# Rmet_3665 M20_dimer domain-containing protein, Cupriavidus metallidurans

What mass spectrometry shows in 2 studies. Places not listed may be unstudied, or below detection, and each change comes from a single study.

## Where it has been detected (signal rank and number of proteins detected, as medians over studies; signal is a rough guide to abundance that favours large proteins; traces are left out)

cultured cells — no. 340 of 1900 (2 studies, 110 to 560)

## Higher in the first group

copper (5 days) vs untreated, in Cupriavidus metallidurans CH34 cells in mineral water: 6x (n=3)
copper ions (3 days) vs untreated, in Cupriavidus metallidurans CH34 cells in mineral water: 3x (n=3)
copper ions (4 days) vs untreated, in Cupriavidus metallidurans CH34 cells in mineral water: 3.8x (n=3)